Otud4 OTU domain-containing protein 4, Mus musculus

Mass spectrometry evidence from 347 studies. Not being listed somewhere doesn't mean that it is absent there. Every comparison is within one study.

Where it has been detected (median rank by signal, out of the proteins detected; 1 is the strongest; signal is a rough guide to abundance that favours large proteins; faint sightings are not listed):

- KP-1 cells  #440 of 3600 (1 study)
- E0771 cells  #1100 of 6000 (1 study)
- spermatocytes  #1200 of 7000 (1 study)
- colon epithelial cells  #1300 of 6800 (3 studies, 860 to 2200)
- KPK cells  #980 of 3700 (1 study)
- ML-1 cells  #1400 of 7000 (1 study)
- CGR8 cells  #1400 of 6000 (1 study)
- blood progenitor cells  #1700 of 8300 (1 study)
- kidney medullary cells  #1200 of 4200 (1 study)
- mammary tumor cells  #1000 of 2700 (1 study)
- retinal progenitor cells  #1400 of 4700 (1 study)
- activated CD4+ T cells  #1400 of 4600 (2 studies, 1300 to 1500)
- pluripotent stem cells  #1700 of 7000 (1 study)
- muscle stem cells  #1700 of 6900 (1 study)
- BMA3.1A7 cells  #1600 of 5500 (1 study)
- MutuDC cells  #1800 of 6400 (1 study)
- liver sinusoidal endothelial cells  #1800 of 6500 (1 study)
- spermatogonia  #1800 of 5900 (2 studies, 1500 to 2100)
- reticulocytes  #1200 of 2700 (1 study)
- lung tumor  #1500 of 4400 (1 study)
- primary myoblasts  #1700 of 5000 (2 studies, 1000 to 2300)
- posterior presomitic mesoderm  #2000 of 7400 (1 study)
- embryonic stem cells  #1700 of 5000 (24 studies, middle half 1400 to 2000)
- B cells  #2000 of 6800 (2 studies, 1100 to 2900)
- AML cells  #1800 of 5600 (1 study)
- anterior presomitic mesoderm  #2100 of 7500 (1 study)
- LM3 cells  #1800 of 5800 (1 study)
- J774A.1 cells  #1900 of 5900 (1 study)
- podocytes  #1800 of 5500 (2 studies, 1500 to 2200)
- head  #1900 of 5800 (1 study)
- neural progenitor cells  #1700 of 4600 (2 studies, 1300 to 2000)
- somites  #2100 of 7500 (1 study)
- embryo  #1900 of 5700 (1 study)
- NIH-3T3 cells  #2000 of 6200 (4 studies, 1300 to 2800)
- C2C12 cells  #2000 of 6100 (2 studies, 1900 to 2200)
- lung adenocarcinoma cells  #1900 of 5500 (1 study)
- naive CD4+ T cells  #1700 of 4200 (2 studies, 1600 to 1800)
- TtT/GF cells  #1200 of 2000 (1 study)
- glomeruli  #2700 of 9700 (1 study)
- pancreatic cancer organoids  #1900 of 5100 (1 study)
- cytotoxic T cells  #2200 of 6600 (5 studies, 2100 to 2700)
- CD8+ T cells  #2200 of 6700 (11 studies, middle half 1900 to 2900)
- gastruloids  #2000 of 5000 (1 study)
- Th2 cells  #2400 of 7200 (2 studies, 2000 to 2700)
- lung tumor-derived cells  #1200 of 1800 (1 study)
- Ba/F3 cells  #2000 of 4900 (3 studies, 1900 to 2200)
- neural stem cells  #2200 of 6200 (2 studies, 2100 to 2300)
- lymph node T cells  #2400 of 7000 (1 study)
- Hepa 1-6 cells  #2600 of 7800 (1 study)
- heart left ventricle  #2100 of 5000 (3 studies, 1300 to 3400)
- MEF cells  #2200 of 5100 (1 study)
- RAW264.7 cells  #2200 of 5500 (2 studies, 1700 to 2800)
- small cell lung cancer cells  #2300 of 5700 (1 study)
- mIMCD-3 cells  #2200 of 5100 (2 studies, 1700 to 2700)
- hepatoma cells  #2900 of 8600 (1 study)
- Th17 cells  #2400 of 6000 (1 study)
- activated B cells  #2700 of 7800 (2 studies, 2300 to 3200)
- Pfa1 cells  #2000 of 4100 (1 study)
- B16-F10 cells  #2700 of 7400 (1 study)
- round spermatids  #2500 of 6100 (2 studies, 2200 to 2700)
- colon (Mus musculus with Citrobacter rodentium)  #2200 of 4700 (1 study)
- tenocytes  #2500 of 6200 (1 study)
- preCFU-E bone marrow progenitors  #2100 of 4400 (1 study)
- quadriceps muscle  #2200 of 4700 (2 studies, 1300 to 3000)
- naive CD8+ T cells  #2200 of 4700 (2 studies, 2000 to 2300)
- left atrium  #2400 of 5500 (1 study)
- testis  #2800 of 7200 (5 studies, 350 to 3500)
- IMG microglial cells  #2900 of 7700 (2 studies, 2400 to 3300)
- T cells  #2700 of 6800 (2 studies, 2200 to 3100)
- pancreatic cancer cells  #2800 of 7100 (1 study)
- intestinal crypts  #2100 of 4100 (1 study)
- natural killer cells  #2200 of 4600 (1 study)
- heart  #2300 of 4800 (12 studies, middle half 1800 to 3000)
- preMegE bone marrow progenitors  #2100 of 4200 (1 study)
- CLU177 cells  #2100 of 4100 (1 study)
- bone marrow pro/pre-B cells  #2100 of 4200 (1 study)
- lung fibroblasts  #2800 of 7100 (1 study)
- embryonic fibroblasts  #2700 of 6400 (18 studies, middle half 1700 to 3200)
- blastocyst  #2400 of 5200 (2 studies, 2300 to 2600)
- BV-2 cells  #2700 of 6200 (3 studies, 1700 to 4800)
- cardiac outflow tract  #2700 of 6200 (1 study)
- right ventricle  #2400 of 5000 (2 studies, 2100 to 2700)
- T-cell blasts  #2200 of 4100 (1 study)
- iKras PDAC cells  #2500 of 5100 (1 study)
- mast cells  #2800 of 6600 (1 study)
- muscle satellite cells  #1800 of 2700 (1 study)
- bEnd.3 cells  #2600 of 5600 (1 study)
- bone marrow-derived macrophages  #2800 of 6300 (5 studies, 1700 to 3200)
- hepatocytes  #3100 of 7600 (3 studies, 2000 to 4700)
- pancreatic epithelial cells  #2600 of 5400 (1 study)
- glomerulus  #2900 of 6300 (3 studies, 2000 to 3800)
- diaphragm  #2800 of 6100 (1 study)
- femur  #2900 of 6200 (1 study)
- immortalized bone marrow-derived macrophages  #2600 of 5100 (3 studies, 1900 to 3000)
- cardiomyocytes  #2800 of 5800 (2 studies, 2300 to 3400)
- cancer-associated fibroblasts  #2700 of 5500 (1 study)
- pancreatic islets  #3100 of 7200 (4 studies, 2500 to 4100)
- activated splenocytes  #2600 of 5000 (1 study)
- CD4+ T cells  #3100 of 7100 (7 studies, 2100 to 3900)
- LLC cells  #2800 of 5500 (1 study)
- GT1-7 cells  #2300 of 3700 (1 study)
- kidney glomerulus  #3500 of 8800 (1 study)
- cortical neurons  #2900 of 5800 (6 studies, 2000 to 4100)
- left ventricle  #2700 of 4900 (3 studies, 2100 to 2700)
- thymus  #3400 of 8000 (1 study)
- bone marrow monocytes  #2500 of 4100 (1 study)
- spleen B cells  #3000 of 5900 (2 studies, 2800 to 3100)
- lung  #3200 of 6600 (11 studies, middle half 2900 to 4200)
- peritoneal exudate cells  #2700 of 4700 (1 study)
- gastrocnemius muscle  #2500 of 4100 (3 studies, 1900 to 3300)
- spinal cord macrophages  #3600 of 8400 (1 study)
- hippocampal neurons  #3400 of 7300 (2 studies, 2600 to 4200)
- brain endothelial cells  #2900 of 5200 (2 studies, 1400 to 4300)
- glomerular endothelial cells  #2500 of 4000 (1 study)
- AML12 cells  #2600 of 4100 (3 studies, 2200 to 3000)
- forearm bone  #3200 of 6400 (1 study)
- hematopoietic progenitor cells  #3300 of 6600 (1 study)
- forebrain  #3500 of 7600 (1 study)
- jejunum  #3300 of 6700 (2 studies, 2000 to 4600)
- ovary  #3600 of 7900 (1 study)
- paw skin  #3400 of 6900 (2 studies)
- soleus muscle  #2900 of 5000 (3 studies, 2400 to 3500)
- spleen  #3600 of 7900 (6 studies, 2300 to 4400)
- embryo head  #3500 of 7400 (1 study)
- MH22a cells  #3300 of 6300 (1 study)
- kidney  #3500 of 7000 (6 studies, 2700 to 5500)
- skeletal muscle  #2800 of 4600 (5 studies, 1100 to 3100)
- epididymal white adipose tissue  #3500 of 6700 (2 studies, 2600 to 4300)
- colon epithelium (Mus musculus with Citrobacter rodentium)  #3400 of 6300 (1 study)
- Hoxb8 progenitor cells  #3000 of 4800 (1 study)
- fibroblasts  #3400 of 6400 (2 studies, 2200 to 4700)
- cortical neurons (Mus musculus with West Nile virus)  #3000 of 4800 (1 study)
- pancreas  #3700 of 7400 (2 studies, 3500 to 3900)
- bone marrow inflammatory monocytes  #3500 of 6700 (1 study)
- pelvis  #3400 of 6100 (1 study)
- right atrium  #3200 of 5500 (2 studies, 2700 to 3800)
- striatum  #3900 of 7800 (3 studies, 2700 to 5300)
- liver  #3500 of 6400 (29 studies, middle half 3100 to 3900)
- visceral adipose tissue  #4100 of 8700 (1 study)
- pericytes  #3200 of 5000 (1 study)
- subcutaneous adipose tissue  #4200 of 8700 (1 study)
- full-grown oocytes  #2900 of 4200 (1 study)
- gonadal white adipocytes  #4000 of 7600 (1 study)
- midbrain  #3300 of 5100 (1 study)
- intestine  #4000 of 7800 (2 studies, 3700 to 4400)
- brain  #4000 of 7600 (7 studies, 3400 to 4900)
- late 1-cell embryo  #3300 of 5200 (2 studies, 3100 to 3600)
- brown adipose tissue  #3900 of 7000 (2 studies)
- small intestine  #3300 of 5200 (1 study)
- γδT17 cells  #3600 of 6100 (1 study)
- neocortex  #3400 of 5100 (1 study)
- spinal cord neural stem cells  #3400 of 5400 (1 study)
- mini-oocytes  #3700 of 6000 (1 study)
- peritoneal macrophages  #3900 of 6800 (1 study)
- adipose tissue  #3800 of 6500 (1 study)
- Neuro-2a cells  #4000 of 7200 (2 studies, 3000 to 5000)
- forebrain excitatory neurons  #3200 of 4700 (1 study)
- bone marrow  #4100 of 7600 (2 studies, 4100 to 4200)
- retina  #3900 of 6500 (4 studies, 1500 to 4500)
- microglia  #4100 of 7400 (3 studies, 4100 to 4900)
- intestinal epithelial cells  #4100 of 7300 (1 study)
- immortalized macrophages  #3400 of 4900 (1 study)
- proximal colon  #3800 of 5900 (1 study)
- dorsal root ganglion  #4600 of 8800 (2 studies, 4600 to 4700)
- cultured microglia  #4200 of 7000 (1 study)
- distal colon  #3900 of 6000 (1 study)
- macrophages  #3700 of 5500 (2 studies, 3700 to 3800)
- thalamus  #4800 of 8800 (1 study)
- hippocampus  #4100 of 6600 (7 studies, 2800 to 4800)
- skin fibroblasts  #3700 of 5400 (1 study)
- kidney tubules  #4000 of 6100 (2 studies, 3600 to 4300)
- B16 cells  #3900 of 5600 (1 study)
- cerebral cortex  #4300 of 6900 (6 studies, 3700 to 5000)
- ileum  #4100 of 6100 (1 study)
- hypothalamus  #4300 of 6800 (2 studies, 4300 to 4400)
- sciatic nerve  #4500 of 7100 (2 studies, 4100 to 4900)
- primary neurons  #5200 of 9200 (1 study)
- prefrontal cortex  #4300 of 6200 (1 study)
- colon  #5300 of 8800 (3 studies, 2400 to 5500)
- large intestine  #4800 of 7300 (1 study)
- stomach  #5400 of 8000 (2 studies, 4900 to 5900)

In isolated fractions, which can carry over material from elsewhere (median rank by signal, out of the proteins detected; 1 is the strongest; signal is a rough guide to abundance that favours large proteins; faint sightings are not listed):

- iKras PDAC cells, RNA-bound proteins (OOPS interface)  #500 of 2600 (1 study)
- gonadal white adipocytes, culture medium  #830 of 6900 (1 study)
- J774 macrophages, light membranes  #560 of 3100 (1 study)
- RAW264.7 cells, phagosomes  #550 of 2800 (1 study)
- embryonic stem cells, mitotic chromosomes  #630 of 3100 (1 study)
- stem cells, chromatin  #850 of 4600 (1 study)
- inferior colliculus, synaptosome-enriched P2 fraction  #1300 of 4700 (1 study)
- pluripotent stem cells, chromatin  #1400 of 5600 (1 study)
- embryonic stem cells, nucleus  #1600 of 6700 (1 study)
- C2C12 cells, cytoplasm  #2000 of 6900 (1 study)
- bone marrow, cytoplasm  #2100 of 7300 (1 study)

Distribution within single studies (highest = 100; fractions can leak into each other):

- paw skin 100, dorsal root ganglion 61, sciatic nerve 47, dorsal spinal cord 20
- fractions of neural stem cells: cytosol 100, whole 59, nucleus 33
- fractions of 4T1 cells: small extracellular vesicles 100, large extracellular vesicles 61, blebbisomes 50, 2800 g pellet 25

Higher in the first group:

- LPS + IL-4 stimulation vs naive [primary B cells from mouse lymph nodes, activated in culture]: 2.2-fold (n=3)
- LPS and IL-4 (24 h) vs naive [CD19+ B cells sorted from lymph nodes of adult C57BL/6 mice]: 1.6-fold (n=3)
- anti-CD40 (40 h) vs naive [B cells purified from lymph nodes of adult C57BL/6 mice]: 1.7-fold (n=3)
- anti-CD40 + IL-4 (40 h) vs naive [B cells purified from lymph nodes of adult C57BL/6 mice]: 1.9-fold (n=3)
- anti-IgM (40 h) vs naive [B cells purified from lymph nodes of adult C57BL/6 mice]: 2-fold (n=3)
- anti-IgM + anti-CD40 (40 h) vs naive [B cells purified from lymph nodes of adult C57BL/6 mice]: 1.9-fold (n=3); this study has 2 more such comparisons
- Igf2 GGCT motif deletion vs wild type [C2C12 mouse myoblast cell lysates]: 2-fold
- CD3/CD28 stimulation for 48 h vs not stimulated, Foxk1 knockout [CD8+ T cells from wild-type mice]: 1.5-fold (n=4)
- LPS (6 h) vs untreated [immortalized mouse macrophages (wild type)]: 1.9-fold (n=3)
- LPS (24 h) vs untreated [immortalized mouse macrophages (wild type)]: 1.5-fold (n=3)
- wild-type Citrobacter rodentium infection vs uninfected [intestinal epithelial cells isolated from the colon of mice]: 1.5-fold (n=2)
- 30% caloric restriction vs ad libitum feeding, both with vehicle [kidney of adult male C57Bl6 mice]: quantified only in restriction + vehicle (n=5)
- hepatocyte Tsc1 knockout with RagA GTP vs wild type [livers of adult female mice after 24 h fasting]: 1.3-fold (n=4)
- Ndufs4 knockout vs non-targeting control [allograft tumors of mouse melanoma cells grown in C57BL/6 mice]: 1.5-fold (n=4)
- postnatal day 5 vs day 2 [oocytes isolated from mouse ovaries]: 2.1-fold (n=6)
- Ube2h conditional knockout vs wild type [sorted blood reticulocytes of mice]: 2.6-fold (n=3)
- Ypel5 conditional knockout vs wild type [sorted blood reticulocytes of mice]: 1.5-fold (n=3)
- Ube2h conditional knockout (Vav1-Cre) vs wild type [sorted blood reticulocytes of mice]: 2.8-fold (n=3)
- Maea conditional knockout (Vav1-Cre) vs wild type [sorted blood reticulocytes of mice]: 2.9-fold (n=2)

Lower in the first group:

- trametinib plus nintedanib (3 days) vs untreated [secreted proteins in concentrated culture supernatant of mouse 9091 pancreatic cancer cells]: 2.2-fold (n=3)
- trametinib plus nintedanib (7 days) vs untreated [secreted proteins in concentrated culture supernatant of mouse 9091 pancreatic cancer cells]: 4.3-fold (n=3)
- 4 weeks vs 1 week of age [brain of C57BL/6J mice]: 2-fold (n=9)
- NMDA-induced chemical LTD vs untreated [primary cortical neurons cultured from E16.5 C57BL/6 mouse embryos]: 1.3-fold (n=4)
- CYLD-deficient vs wild-type, day 3 of reprogramming [mouse embryonic fibroblasts and early iPSC colonies during reprogramming with Yamanaka factors]: 1.6-fold (n=3)
- heterozygous Chchd10 mutant knock-in vs wild type [heart tissue of mice]: 1.7-fold (n=4)
- day 4 neutrophils vs day 0 progenitors, control cells [neutrophils differentiated from mouse Hoxb8 cells for 4 days vs mouse Hoxb8 cell-derived progenitors, before differentiation]: 7.5-fold (n=3)
- postnatal day 15 vs day 10 [oocytes isolated from mouse ovaries]: 6-fold (n=6)
- 24 h 2D culture of primary hepatocytes vs whole liver [primary hepatocytes isolated from liver of adult male C57BL/6NTac mice and 2D-cultured vs liver of adult male C57BL/6NTac mice]: 2.1-fold (n=8)
- IFN-γ activation vs resting [phagosomes isolated from RAW264.7 mouse macrophages]: 2.1-fold (n=3)

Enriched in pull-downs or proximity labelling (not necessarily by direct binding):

- UV cross-linked vs non-cross-linked, R6/2 model [RNA-bound peptides from brain cells of 12-week-old wild-type and R6/2 Huntington's disease model mice]: quantified only in HD UV (n=5)
- TurboID-expressing cells vs untransduced cells, both with biotin and PBS [streptavidin pull-downs of biotinylated proteins from BV-2 mouse microglia expressing TurboID alone vs streptavidin pull-downs of biotinylated proteins from untransduced BV-2 mouse microglia]: quantified only in TurboID PBS (n=3)
- wild-type bait pull-down vs control pull-down [affinity pull-downs from cultured mouse cells]: quantified only in wild-type bait (n=3)
- BirA*-Roquin-1 pull-down vs BirA* alone [streptavidin pull-downs of BirA*-fusion proximity labeling in mouse embryonic fibroblasts (MEFs)]: 27-fold (n=4)
- FLAG-Eif4a2 isoform 1 pull-down vs empty FLAG vector [anti-FLAG pull-downs from Eif4a2-knockout mouse embryonic stem cells]: 41-fold (n=3)
- FLAG-Eif4a2 PTC pull-down vs empty FLAG vector [anti-FLAG pull-downs from Eif4a2-knockout mouse embryonic stem cells]: 8-fold (n=3)
- BirA*-TRIP6 proximity labelling vs BirA* alone [streptavidin pull-downs of biotinylated proteins from mouse im-PSC-C2 pancreatic fibroblasts]: 3.5-fold (n=3)
- wild-type SFPQ pull-down vs empty vector [co-immunoprecipitations from mouse N2A cells expressing HA-tagged human SFPQ variants or empty vector]: 2.2-fold (n=4)
- wild-type SFPQ pull-down vs empty vector, both under oxidative stress [co-immunoprecipitations from mouse N2A cells expressing HA-tagged human SFPQ variants or empty vector]: 2.1-fold (n=4)
- altSFPQ pull-down vs empty vector, both under oxidative stress [co-immunoprecipitations from mouse N2A cells expressing HA-tagged human SFPQ variants or empty vector]: 2.1-fold (n=4)
- NLS-truncated SFPQ pull-down vs empty vector, both under oxidative stress [co-immunoprecipitations from mouse N2A cells expressing HA-tagged human SFPQ variants or empty vector]: 2.3-fold (n=4)

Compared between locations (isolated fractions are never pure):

- liver vs brain [Mus musculus]: 1.4-fold higher (n=2)
- nucleus vs whole cell input [mouse neural stem cells]: 1.8-fold lower (n=4)
- nucleus vs cytosol [mouse neural stem cells]: 3.1-fold lower (n=4)
- right atrium vs right ventricle [heart tissue of mice]: 1.5-fold lower (n=3)
- epithelial cell-enriched fraction vs whole jejunum tissue [Mus musculus]: 6.5-fold higher (n=9)

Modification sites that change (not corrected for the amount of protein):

- S1000 phosphorylation (B2RRE7): insulin (100 nM, 10 min) vs no insulin, in control cells [mouse 3T3-L1 adipocytes differentiated in culture]: 1.5-fold higher (n=6)
- S1000 phosphorylation (B2RRE7): insulin (100 nM, 10 min) vs no insulin, in dexamethasone-treated cells [mouse 3T3-L1 adipocytes differentiated in culture]: 1.7-fold higher (n=4)
- S1000 phosphorylation (B2RRE7): insulin (100 nM, 10 min) vs no insulin, in MPQ-treated cells [mouse 3T3-L1 adipocytes differentiated in culture]: 2.1-fold higher (n=4)
- S1000 phosphorylation (B2RRE7): quizartinib (24 h) vs untreated [mouse Ba/F3 cells expressing FLT3-ITD with the insertion in the juxtamembrane domain]: 1.9-fold lower (n=4)
- S1000 phosphorylation (B2RRE7): etoposide (0.5 µM, 4 h) vs untreated [mouse embryonic stem cells grown in SILAC medium]: 1.8-fold lower (n=2)
- S1000 phosphorylation (B2RRE7): 1-NM-PP1 vs DMSO pretreatment, both with 4OHT induction [Erk1-knockout, Erk2-null mouse embryonic stem cells expressing analogue-sensitive Erk2 Q103A and inducible cRAF-ErT2]: 1.4-fold lower (n=3)
- S1000 phosphorylation (B2RRE7): pilocarpine-induced status epilepticus vs mock treatment, both 4 h after, diazepam given to both [hippocampus of adult male C57BL/6N mice]: 1.5-fold higher (n=4)
- S1000 phosphorylation (B2RRE7): p38a deletion (4-hydroxytamoxifen) vs ethanol vehicle [mouse mammary tumour cells with a conditional p38a (Mapk14) allele, SILAC-labelled cultures, phosphopeptide-enriched]: 1.5-fold higher (n=7)
- S1016 phosphorylation (B2RRE7): EPO vs untreated, wild-type JAK2 [mouse Ba/F3 pro-B cells expressing JAK2]: 2.1-fold lower (n=4)
- S1016 phosphorylation (B2RRE7): ruxolitinib and EPO vs EPO alone, wild-type JAK2 [mouse Ba/F3 pro-B cells expressing JAK2]: 1.9-fold higher (n=4)
- S1016 phosphorylation (B2RRE7): 32 °C vs 37 °C, both in 350 mOsm/l medium [quiescent primary lung fibroblasts from mice, grown to confluence in culture]: 1.3-fold higher (n=2)
- S1016 phosphorylation (B2RRE7): Fgfr2 lacking exon 18 overexpression vs GFP [mouse NMuMG mammary epithelial cells stably expressing the indicated construct]: 1.6-fold higher (n=4)
- S1016 and/or S1017 phosphorylation (B2RRE7): hepatocyte-specific Lkb1 knockout vs wild type, refed state [liver of adult male mice refed for 4 h after an 18 h fast]: 5.3-fold higher (n=3)
- S1017 phosphorylation (B2RRE7): EPO vs untreated, wild-type JAK2 [mouse Ba/F3 pro-B cells expressing JAK2]: 2-fold lower (n=4)
- S1017 phosphorylation (B2RRE7): ruxolitinib and EPO vs EPO alone, wild-type JAK2 [mouse Ba/F3 pro-B cells expressing JAK2]: 1.7-fold higher (n=4)
- S1017 phosphorylation (B2RRE7): Fgfr2 lacking exon 18 overexpression vs GFP [mouse NMuMG mammary epithelial cells stably expressing the indicated construct]: 1.6-fold higher (n=4)
- S442 phosphorylation (B2RRE7): etoposide (0.5 µM, 4 h) vs untreated [mouse embryonic stem cells grown in SILAC medium]: 1.7-fold lower (n=2)
- S442 phosphorylation (B2RRE7): Fgfr2 lacking exon 18 vs full-length Fgfr2 [mouse NMuMG mammary epithelial cells stably expressing the indicated construct]: 1.6-fold higher (n=4)
- S554 phosphorylation (B2RRE7): JAK2 V617F vs wild-type JAK2, both untreated [mouse Ba/F3 pro-B cells expressing JAK2]: 1.8-fold lower (n=4)
- S554 phosphorylation (B2RRE7): EPO vs untreated, wild-type JAK2 [mouse Ba/F3 pro-B cells expressing JAK2]: 1.8-fold lower (n=4)
- Y1080 phosphotyrosine (B2RRE7): Fgfr2 lacking exon 18 vs full-length Fgfr2 [mouse NMuMG mammary epithelial cells stably expressing the indicated construct]: 1.7-fold lower (n=3)